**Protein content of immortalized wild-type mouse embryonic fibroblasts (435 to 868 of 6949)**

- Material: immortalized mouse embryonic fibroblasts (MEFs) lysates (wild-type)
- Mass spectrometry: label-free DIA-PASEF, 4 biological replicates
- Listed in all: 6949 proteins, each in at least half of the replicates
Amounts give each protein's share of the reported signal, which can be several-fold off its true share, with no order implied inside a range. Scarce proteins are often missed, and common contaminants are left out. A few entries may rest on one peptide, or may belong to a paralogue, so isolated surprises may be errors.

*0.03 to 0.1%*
- Acadl (Long-chain specific acyl-CoA dehydrogenase, mitochondrial)
- Acadm (Medium-chain specific acyl-CoA dehydrogenase, mitochondrial)
- Acly (ATP-citrate synthase)
- Aco1 (Cytoplasmic aconitate hydratase)
- Acot9 (Acyl-coenzyme A thioesterase 9, mitochondrial)
- Actn3 (Alpha-actinin-3)
- Actn4 (Alpha-actinin-4)
- ACTR2 (Actin-related protein 2)
- Actr3 (Actin-related protein 3)
- Adam9 (Disintegrin and metalloproteinase domain-containing protein 9)
- Aimp1 (Aminoacyl tRNA synthase complex-interacting multifunctional protein 1)
- Akap12 (A-kinase anchor protein 12)
- Akr1a1 (Aldo-keto reductase family 1 member A1)
- Aldoc (Fructose-bisphosphate aldolase C)
- Anp32a (Acidic leucine-rich nuclear phosphoprotein 32 family member A)
- Anp32b (Acidic leucine-rich nuclear phosphoprotein 32 family member B)
- Api5 (Apoptosis inhibitor 5)
- Arcn1 (Coatomer subunit delta)
- Arf5 (ADP-ribosylation factor 5)
- Atp5pf (ATP synthase peripheral stalk subunit F6, mitochondrial)
- Blvra (Biliverdin reductase A)
- BUB3 (Mitotic checkpoint protein BUB3)
- Cad (Multifunctional protein CAD)
- Caprin1 (Caprin-1)
- Capza2 (F-actin-capping protein subunit alpha-2)
- Cars1 (Cysteine--tRNA ligase, cytoplasmic)
- Casp3 (Caspase-3)
- Cd63 (CD63 antigen)
- Cdc5l (Cell division cycle 5-like protein)
- Cep295 (Centrosomal protein of 295 kDa)
- Cks1b (Cyclin-dependent kinases regulatory subunit 1)
- Cndp2 (Cytosolic non-specific dipeptidase)
- Col12a1 (Collagen alpha-1(XII) chain)
- Copa (Coatomer subunit alpha)
- Copg1 (Coatomer subunit gamma-1)
- Cops4 (COP9 signalosome complex subunit 4)
- Cox4i1 (Cytochrome c oxidase subunit 4 isoform 1, mitochondrial)
- Cox5b (Cytochrome c oxidase subunit 5B, mitochondrial)
- Cpne3 (Copine-3)
- Crebzf (CREB/ATF bZIP transcription factor)
- Cse1l (Exportin-2)
- Ctnna1 (Catenin alpha-1)
- Ctps1 (CTP synthase 1)
- Ctsb (Cathepsin B)
- Ctsd (Cathepsin D)
- Ctsz (Cathepsin Z)
- Cyp51a1 (Lanosterol 14-alpha demethylase)
- Dad1 (Dolichyl-diphosphooligosaccharide--protein glycosyltransferase subunit DAD1)
- Dars1 (Aspartate--tRNA ligase, cytoplasmic)
- Dctn2 (Dynactin subunit 2)
- Ddah1 (N(G),N(G)-dimethylarginine dimethylaminohydrolase 1)
- Ddt (D-dopachrome decarboxylase)
- Dst (Dystonin)
- Dut (Deoxyuridine 5'-triphosphate nucleotidohydrolase)
- Dync1h1 (Cytoplasmic dynein 1 heavy chain 1)
- DYNLL1 (Dynein light chain 1, cytoplasmic)
- Eef1b (Elongation factor 1-beta)
- Ehd1 (EH domain-containing protein 1)
- Ehd2 (EH domain-containing protein 2)
- Eif1a (Eukaryotic translation initiation factor 1A)
- Eif3a (Eukaryotic translation initiation factor 3 subunit A)
- Eif3i (Eukaryotic translation initiation factor 3 subunit I)
- Eif3k (Eukaryotic translation initiation factor 3 subunit K)
- Eif3l (Eukaryotic translation initiation factor 3 subunit L)
- Eif4h (Eukaryotic translation initiation factor 4H)
- Eno3 (Beta-enolase)
- Eprs1 (Bifunctional glutamate/proline--tRNA ligase)
- ETF1 (Eukaryotic peptide chain release factor subunit 1)
- Etfa (Electron transfer flavoprotein subunit alpha, mitochondrial)
- Etfb (Electron transfer flavoprotein subunit beta)
- Ewsr1 (RNA-binding protein EWS)
- Fasn (Fatty acid synthase)
- Fdps (Farnesyl pyrophosphate synthase)
- Fkbp4 (Peptidyl-prolyl cis-trans isomerase FKBP4)
- Fndc3b (Fibronectin type III domain-containing protein 3B)
- Fubp1 (Far upstream element-binding protein 1)
- Fus (RNA-binding protein FUS)
- G3bp1 (Ras GTPase-activating protein-binding protein 1)
- Gdi2 (Rab GDP dissociation inhibitor beta)
- Glo1 (Lactoylglutathione lyase)
- Gmps (GMP synthase [glutamine-hydrolyzing])
- Gnai2 (Guanine nucleotide-binding protein G(i) subunit alpha-2)
- GNB2 (Guanine nucleotide-binding protein G(I)/G(S)/G(T) subunit beta-2)
- Gnpda1 (Glucosamine-6-phosphate deaminase 1)
- Golga3 (Golgin subfamily A member 3)
- Gpx1 (Glutathione peroxidase 1)
- Hnrnpf (Heterogeneous nuclear ribonucleoprotein F)
- Hsph1 (Heat shock protein 105 kDa)
- Hyou1 (Hypoxia up-regulated protein 1)
- Iah1 (Isoamyl acetate-hydrolyzing esterase 1 homolog)
- Iars1 (Isoleucine--tRNA ligase, cytoplasmic)
- Ifi204 (Interferon-activable protein 204)
- Ifitm3 (Interferon-induced transmembrane protein 3)
- Iqgap1 (Ras GTPase-activating-like protein IQGAP1)
- Iqgap2 (Ras GTPase-activating-like protein IQGAP2)
- Jpt1 (Jupiter microtubule associated homolog 1)
- Jpt2 (Jupiter microtubule associated homolog 2)
- Lap3 (Cytosol aminopeptidase)
- Lars1 (Leucine--tRNA ligase, cytoplasmic)
- Lmna (Prelamin-A/C)
- Lpp (Lipoma-preferred partner homolog)
- Map3k20 (Mitogen-activated protein kinase kinase kinase 20)
- Mapk1 (Mitogen-activated protein kinase 1)
- Mapk9 (Mitogen-activated protein kinase 9)
- Mat2a (S-adenosylmethionine synthase isoform type-2)
- Mcm2 (DNA replication licensing factor MCM2)
- Mcm3 (DNA replication licensing factor MCM3)
- Mcm5 (DNA replication licensing factor MCM5)
- Mcm6 (DNA replication licensing factor MCM6)
- Mtcl2 (Microtubule cross-linking factor 2)
- Mtco2 (Cytochrome c oxidase subunit 2)
- Mtdh (Protein LYRIC)
- Mthfd1 (C-1-tetrahydrofolate synthase, cytoplasmic)
- Mvp (Major vault protein)
- Mycbp2 (E3 ubiquitin-protein ligase MYCBP2)
- Myg1 (MYG1 exonuclease)
- Myof (Myoferlin)
- Napb (Beta-soluble NSF attachment protein)
- Niban2 (Protein Niban 2)
- Nono (Non-POU domain-containing octamer-binding protein)
- Npepps (Puromycin-sensitive aminopeptidase)
- Nup93 (Nuclear pore complex protein Nup93)
- Nutf2 (Nuclear transport factor 2)
- Otub1 (Ubiquitin thioesterase OTUB1)
- Pacsin2 (Protein kinase C and casein kinase substrate in neurons protein 2)
- Paics (Bifunctional phosphoribosylaminoimidazole carboxylase/phosphoribosylaminoimidazole succinocarboxamide synthetase)
- Pck2 (Phosphoenolpyruvate carboxykinase [GTP], mitochondrial)
- Pdap1 (28 kDa heat- and acid-stable phosphoprotein)
- Pdcl3 (Phosducin-like protein 3)
- Pdia4 (Protein disulfide-isomerase A4)
- Pdlim5 (PDZ and LIM domain protein 5)
- Pepd (Xaa-Pro dipeptidase)
- Pfdn1 (Prefoldin subunit 1)
- Pgls (6-phosphogluconolactonase)
- Pgp (Glycerol-3-phosphate phosphatase)
- Plch1 (1-phosphatidylinositol 4,5-bisphosphate phosphodiesterase eta-1)
- Plin3 (Perilipin-3)
- Plod3 (Multifunctional procollagen lysine hydroxylase and glycosyltransferase LH3)
- Pmpca (Mitochondrial-processing peptidase subunit alpha)
- Por (NADPH--cytochrome P450 reductase)
- Ppib (Peptidyl-prolyl cis-trans isomerase B)
- Prdx4 (Peroxiredoxin-4)
- Prep (Prolyl endopeptidase)
- Prpf19 (Pre-mRNA-processing factor 19)
- Psma2 (Proteasome subunit alpha type-2)
- Psma3 (Proteasome subunit alpha type-3)
- Psma7 (Proteasome subunit alpha type-7)
- Psmb2 (Proteasome subunit beta type-2)
- Psmc1 (26S proteasome regulatory subunit 4)
- Psmc2 (26S proteasome regulatory subunit 7)
- Psmc3 (26S proteasome regulatory subunit 6A)
- PSMC5 (26S proteasome regulatory subunit 8)
- Psmd11 (26S proteasome non-ATPase regulatory subunit 11)
- Psmd6 (26S proteasome non-ATPase regulatory subunit 6)
- Psme2 (Proteasome activator complex subunit 2)
- Ptms (Parathymosin)
- Rab18 (Ras-related protein Rab-18)
- Rab5c (Ras-related protein Rab-5C)
- RAP1A (Ras-related protein Rap-1A)
- Rcc2 (Protein RCC2)
- Rpl37a (Large ribosomal subunit protein eL43)
- RPL38 (Large ribosomal subunit protein eL38)
- Rps26 (Small ribosomal subunit protein eS26)
- RPS27 (Small ribosomal subunit protein eS27)
- Rrbp1 (Ribosome-binding protein 1)
- Rsu1 (Ras suppressor protein 1)
- Scfd1 (Sec1 family domain-containing protein 1)
- Sdhb (Succinate dehydrogenase [ubiquinone] iron-sulfur subunit, mitochondrial)
- Sec22b (Vesicle-trafficking protein SEC22b)
- Sec31a (Protein transport protein Sec31A)
- Septin2 (Septin-2)
- Serbp1 (SERPINE1 mRNA-binding protein 1)
- Setd3 (Actin-histidine N-methyltransferase)
- Sgta (Small glutamine-rich tetratricopeptide repeat-containing protein alpha)
- Sh3gl1 (Endophilin-A2)
- Sh3glb1 (Endophilin-B1)
- Slc25a24 (Mitochondrial adenyl nucleotide antiporter SLC25A24)
- Slc25a4 (ADP/ATP translocase 1)
- Spag5 (Sperm-associated antigen 5)
- Spcs2 (Signal peptidase complex subunit 2)
- Sptbn1 (Spectrin beta chain, non-erythrocytic 1)
- Ssr4 (Translocon-associated protein subunit delta)
- Stmn1 (Stathmin)
- Strap (Serine-threonine kinase receptor-associated protein)
- Stt3a (Dolichyl-diphosphooligosaccharide--protein glycosyltransferase subunit STT3A)
- Suclg1 (Succinate--CoA ligase [ADP/GDP-forming] subunit alpha, mitochondrial)
- Sugp2 (SURP and G-patch domain-containing protein 2)
- Sugt1 (Protein SGT1 homolog)
- Tbca (Tubulin-specific chaperone A)
- Tecr (Very-long-chain enoyl-CoA reductase)
- Tmed10 (Transmembrane emp24 domain-containing protein 10)
- TMED9 (Transmembrane emp24 domain-containing protein 9)
- Tmem247 (Transmembrane protein 247)
- Tmem43 (Transmembrane protein 43)
- Tmod3 (Tropomodulin-3)
- Trim28 (Transcription intermediary factor 1-beta)
- Txndc17 (Thioredoxin domain-containing protein 17)
- Txnl1 (Thioredoxin-like protein 1)
- Ube2d2 (Ubiquitin-conjugating enzyme E2 D2)
- Ube2i (SUMO-conjugating enzyme UBC9)
- Ubqln2 (Ubiquilin-2)
- Uqcrc2 (Cytochrome b-c1 complex subunit 2, mitochondrial)
- Usp5 (Ubiquitin carboxyl-terminal hydrolase 5)
- Vapa (Vesicle-associated membrane protein-associated protein A)
- Vapb (Vesicle-associated membrane protein-associated protein B)
- Vps29 (Vacuolar protein sorting-associated protein 29)
- Vps35 (Vacuolar protein sorting-associated protein 35)

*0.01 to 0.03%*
- Aacs (Acetoacetyl-CoA synthetase)
- Abce1 (ATP-binding cassette sub-family E member 1)
- Acaa2 (3-ketoacyl-CoA thiolase, mitochondrial)
- Acadvl (Very long-chain specific acyl-CoA dehydrogenase, mitochondrial)
- Acot7 (Cytosolic acyl coenzyme A thioester hydrolase)
- Acta1 (Actin, alpha skeletal muscle)
- Actn1 (Alpha-actinin-1)
- Actr1b (Beta-centractin)
- Adrm1 (Proteasomal ubiquitin receptor ADRM1)
- Afdn (Afadin)
- Ahcyl2 (Putative adenosylhomocysteinase 3)
- Ak2 (Adenylate kinase 2, mitochondrial)
- Aldh18a1 (Delta-1-pyrroline-5-carboxylate synthase)
- Anp32e (Acidic leucine-rich nuclear phosphoprotein 32 family member E)
- Anxa7 (Annexin A7)
- Anxa8 (Annexin A8)
- Ap2a2 (AP-2 complex subunit alpha-2)
- Ap2b1 (AP-2 complex subunit beta)
- Ap2m1 (AP-2 complex subunit mu)
- Ap2s1 (AP-2 complex subunit sigma)
- Apex1 (DNA repair nuclease/redox regulator APEX1)
- Arpc1b (Actin-related protein 2/3 complex subunit 1B)
- ARPC5 (Actin-related protein 2/3 complex subunit 5)
- Asah1 (Acid ceramidase)
- Atox1 (Copper transport protein ATOX1)
- Atp6v1a (V-type proton ATPase catalytic subunit A)
- Atxn10 (Ataxin-10)
- B2m (Beta-2-microglobulin)
- Bag6 (Large proline-rich protein BAG6)
- Bbox1 (Gamma-butyrobetaine dioxygenase)
- Btf3 (Transcription factor BTF3)
- Bzw1 (eIF5-mimic protein 2)
- C1qbp (Complement component 1 Q subcomponent-binding protein, mitochondrial)
- Cacybp (Calcyclin-binding protein)
- Camk2d (Calcium/calmodulin-dependent protein kinase type II subunit delta)
- Capza1 (F-actin-capping protein subunit alpha-1)
- Cnpy2 (Protein canopy homolog 2)
- Colgalt1 (Procollagen galactosyltransferase 1)
- Copb1 (Coatomer subunit beta)
- Cope (Coatomer subunit epsilon)
- COPS3 (COP9 signalosome complex subunit 3)
- COPZ1 (Coatomer subunit zeta-1)
- Cotl1 (Coactosin-like protein)
- Cox7a2 (Cytochrome c oxidase subunit 7A2, mitochondrial)
- Csde1 (Cold shock domain-containing protein E1)
- CSNK2B (Casein kinase II subunit beta)
- Ctsa (Lysosomal protective protein)
- Cyb5a (Cytochrome b5)
- Cyfip1 (Cytoplasmic FMR1-interacting protein 1)
- Dazap1 (DAZ-associated protein 1)
- Ddb1 (DNA damage-binding protein 1)
- Dhx15 (ATP-dependent RNA helicase DHX15)
- Dlat (Dihydrolipoyllysine-residue acetyltransferase component of pyruvate dehydrogenase complex, mitochondrial)
- Dlst (Dihydrolipoyllysine-residue succinyltransferase component of 2-oxoglutarate dehydrogenase complex, mitochondrial)
- DNAJA2 (DnaJ homolog subfamily A member 2)
- Dnajb4 (DnaJ homolog subfamily B member 4)
- Dnajc3 (DnaJ homolog subfamily C member 3)
- Dnpep (Aspartyl aminopeptidase)
- Dync1li1 (Cytoplasmic dynein 1 light intermediate chain 1)
- Dync1li2 (Cytoplasmic dynein 1 light intermediate chain 2)
- Dynlrb1 (Dynein light chain roadblock-type 1)
- Ehd4 (EH domain-containing protein 4)
- Eif1 (Eukaryotic translation initiation factor 1)
- Eif2a (Eukaryotic translation initiation factor 2A)
- Eif3d (Eukaryotic translation initiation factor 3 subunit D)
- Eif3g (Eukaryotic translation initiation factor 3 subunit G)
- Eif6 (Eukaryotic translation initiation factor 6)
- Elob (Elongin-B)
- Eloc (Elongin-C)
- Epb41l2 (Band 4.1-like protein 2)
- Eral1 (GTPase Era, mitochondrial)
- Erlin2 (Erlin-2)
- Erp29 (Endoplasmic reticulum resident protein 29)
- Fermt2 (Fermitin family homolog 2)
- Fh (Fumarate hydratase, mitochondrial)
- Fkbp11 (Peptidyl-prolyl cis-trans isomerase FKBP11)
- Fkbp3 (Peptidyl-prolyl cis-trans isomerase FKBP3)
- G6pdx (Glucose-6-phosphate 1-dehydrogenase X)
- Gcn1 (Stalled ribosome sensor GCN1)
- Gfus (GDP-L-fucose synthase)
- Glod4 (Glyoxalase domain-containing protein 4)
- Gls (Glutaminase kidney isoform, mitochondrial)
- Gps1 (COP9 signalosome complex subunit 1)
- Gripap1 (GRIP1-associated protein 1)
- Gspt1 (Eukaryotic peptide chain release factor GTP-binding subunit ERF3A)
- Gstm2 (Glutathione S-transferase Mu 2)
- H1-1 (Histone H1.1)
- H2bc7/H2bc14/H2bc3/… (Histone H2B type 1-F/J/L)
- Hadha (Trifunctional enzyme subunit alpha, mitochondrial)
- Hars1 (Histidine--tRNA ligase, cytoplasmic)
- Hdac1 (Histone deacetylase 1)
- Herc4 (Probable E3 ubiquitin-protein ligase HERC4)
- Hmgcs1 (Hydroxymethylglutaryl-CoA synthase, cytoplasmic)
- Hprt1 (Hypoxanthine-guanine phosphoribosyltransferase)
- Idh1 (Isocitrate dehydrogenase [NADP] cytoplasmic)
- Ilk (Scaffold protein ILK)
- Impa1 (Inositol monophosphatase 1)
- Impdh2 (Inosine-5'-monophosphate dehydrogenase 2)
- Kif5b (Kinesin-1 heavy chain)
- Larp1 (La-related protein 1)
- Larp4 (La-related protein 4)
- Letm1 (Mitochondrial proton/calcium exchanger protein)
- Lgmn (Legumain)
- Lman2 (Vesicular integral-membrane protein VIP36)
- Maoa (Amine oxidase [flavin-containing] A)
- MAP1LC3A (Microtubule-associated protein 1 light chain 3 alpha)
- Map2k1 (Dual specificity mitogen-activated protein kinase kinase 1)
- Marcks (Myristoylated alanine-rich C-kinase substrate)
- Marcksl1 (MARCKS-related protein)
- Mars1 (Methionine--tRNA ligase, cytoplasmic)
- Mcm4 (DNA replication licensing factor MCM4)
- Mcm7 (DNA replication licensing factor MCM7)
- Mfge8 (Lactadherin)
- Mlec (Malectin)
- Mob4 (MOB-like protein phocein)
- Mogs (Mannosyl-oligosaccharide glucosidase)
- Mrpl12 (Large ribosomal subunit protein bL12m)
- Mrps15 (Small ribosomal subunit protein uS15m)
- Mthfd2 (Bifunctional methylenetetrahydrofolate dehydrogenase/cyclohydrolase, mitochondrial)
- Mtpn (Myotrophin)
- Myo1c (Unconventional myosin-Ic)
- Napa (Alpha-soluble NSF attachment protein)
- Nasp (Nuclear autoantigenic sperm protein)
- Ndrg1 (Protein NDRG1)
- Ndufa2 (NADH dehydrogenase [ubiquinone] 1 alpha subcomplex subunit 2)
- Ndufs1 (NADH-ubiquinone oxidoreductase 75 kDa subunit, mitochondrial)
- Nedd8 (Ubiquitin-like protein NEDD8)
- Nt5c (5'(3')-deoxyribonucleotidase, cytosolic type)
- Nudcd2 (NudC domain-containing protein 2)
- Pafah2 (Platelet-activating factor acetylhydrolase 2, cytoplasmic)
- Park7 (Parkinson disease protein 7 homolog)
- Pcolce (Procollagen C-endopeptidase enhancer 1)
- Pcyox1 (Prenylcysteine oxidase 1)
- Pdcd6ip (Programmed cell death 6-interacting protein)
- Pdha1 (Pyruvate dehydrogenase E1 component subunit alpha, somatic form, mitochondrial)
- Pdlim7 (PDZ and LIM domain protein 7)
- Pfdn2 (Prefoldin subunit 2)
- Pfdn5 (Prefoldin subunit 5)
- Pgm1 (Phosphoglucomutase-1)
- Pitpnb (Phosphatidylinositol transfer protein beta isoform)
- Plod1 (Procollagen-lysine,2-oxoglutarate 5-dioxygenase 1)
- Pnp (Purine nucleoside phosphorylase)
- Polr3f (DNA-directed RNA polymerase III subunit RPC6)
- Ppp1ca (Serine/threonine-protein phosphatase PP1-alpha catalytic subunit)
- Ppp2r2a (Serine/threonine-protein phosphatase 2A 55 kDa regulatory subunit B alpha isoform)
- Prkaa1 (5'-AMP-activated protein kinase catalytic subunit alpha-1)
- Prkacb (cAMP-dependent protein kinase catalytic subunit beta)
- Psmc4 (26S proteasome regulatory subunit 6B)
- Psmc6 (26S proteasome regulatory subunit 10B)
- Psmd12 (26S proteasome non-ATPase regulatory subunit 12)
- Psmd2 (26S proteasome non-ATPase regulatory subunit 2)
- Psmd3 (26S proteasome non-ATPase regulatory subunit 3)
- Psmd5 (26S proteasome non-ATPase regulatory subunit 5)
- Psmd7 (26S proteasome non-ATPase regulatory subunit 7)
- Psme1 (Proteasome activator complex subunit 1)
- Puf60 (Poly(U)-binding-splicing factor PUF60)
- Pycr2 (Pyrroline-5-carboxylate reductase 2)
- Rab6a (Ras-related protein Rab-6A)
- Rangap1 (Ran GTPase-activating protein 1)
- Rbbp7 (Histone-binding protein RBBP7)
- Rbm39 (RNA-binding protein 39)
- Rbx1 (E3 ubiquitin-protein ligase RBX1)
- Rcn3 (Reticulocalbin-3)
- Ric8a (Chaperone Ric-8A)
- Rpa2 (Replication protein A 32 kDa subunit)
- Rpl30 (Large ribosomal subunit protein eL30)
- Rpl3l (Large ribosomal subunit protein uL3-like)
- Rtcb (RNA-splicing ligase RtcB homolog)
- Ruvbl1 (RuvB-like 1)
- Ruvbl2 (RuvB-like 2)
- Sacm1l (Phosphatidylinositol-3-phosphatase SAC1)
- Sae1 (SUMO-activating enzyme subunit 1)
- Samhd1 (Deoxynucleoside triphosphate triphosphohydrolase SAMHD1)
- Scp2 (Sterol carrier protein 2)
- Sdha (Succinate dehydrogenase [ubiquinone] flavoprotein subunit, mitochondrial)
- Sdr39u1 (Epimerase family protein SDR39U1)
- Sec13 (Protein SEC13 homolog)
- Selenof (Selenoprotein F)
- Septin7 (Septin-7)
- Sfpq (Splicing factor, proline- and glutamine-rich)
- Sgpl1 (Sphingosine-1-phosphate lyase 1)
- SH3BGRL3 (SH3 domain-binding glutamic acid-rich-like protein 3)
- SKP1 (S-phase kinase-associated protein 1)
- Slc25a1 (Tricarboxylate transport protein, mitochondrial)
- Slc25a11 (Mitochondrial 2-oxoglutarate/malate carrier protein)
- Slc25a13 (Electrogenic aspartate/glutamate antiporter SLC25A13, mitochondrial)
- Slc25a25 (Mitochondrial adenyl nucleotide antiporter SLC25A25)
- Smc1a (Structural maintenance of chromosomes protein 1A)
- Smc2 (Structural maintenance of chromosomes protein 2)
- Snx3 (Sorting nexin-3)
- Sod2 (Superoxide dismutase [Mn], mitochondrial)
- Sptan1 (Spectrin alpha chain, non-erythrocytic 1)
- Sqor (Sulfide:quinone oxidoreductase, mitochondrial)
- Ssb (Lupus La protein homolog)
- SSR1 (Translocon-associated protein subunit alpha)
- SSR3 (Translocon-associated protein subunit gamma)
- Sub1 (Activated RNA polymerase II transcriptional coactivator p15)
- Sypl1 (Synaptophysin-like protein 1)
- Tardbp (TAR DNA-binding protein 43)
- Tbcb (Tubulin-folding cofactor B)
- Tfrc (Transferrin receptor protein 1)
- Tm9sf3 (Transmembrane 9 superfamily member 3)
- Tnpo1 (Transportin-1)
- Top1 (DNA topoisomerase 1)
- Tpd52 (Tumor protein D52)
- Tpm2 (Tropomyosin beta chain)
- Tpp2 (Tripeptidyl-peptidase 2)
- TRAPPC2L (Trafficking protein particle complex subunit 2-like protein)
- Ttll12 (Tubulin--tyrosine ligase-like protein 12)
- Tufm (Elongation factor Tu, mitochondrial)
- Twf1 (Twinfilin-1)
- Txndc5 (Thioredoxin domain-containing protein 5)
- Uba2 (SUMO-activating enzyme subunit 2)
- UBE2K (Ubiquitin-conjugating enzyme E2 K)
- Ube2l3 (Ubiquitin-conjugating enzyme E2 L3)
- UBE2M (NEDD8-conjugating enzyme Ubc12)
- Ube2t (Ubiquitin-conjugating enzyme E2 T)
- Ube2z (Ubiquitin-conjugating enzyme E2 Z)
- Uggt1 (UDP-glucose:glycoprotein glucosyltransferase 1)
- Uqcrb (Cytochrome b-c1 complex subunit 7)
- Uqcrfs1 (Cytochrome b-c1 complex subunit Rieske, mitochondrial)
- Usp9x (Ubiquitin carboxyl-terminal hydrolase 9X)
- Vdac3 (Non-selective voltage-gated ion channel VDAC3)
- Xpnpep1 (Xaa-Pro aminopeptidase 1)
- Xpo1 (Exportin-1)
- Yars1 (Tyrosine--tRNA ligase, cytoplasmic)
- Znf207 (BUB3-interacting and GLEBS motif-containing protein ZNF207)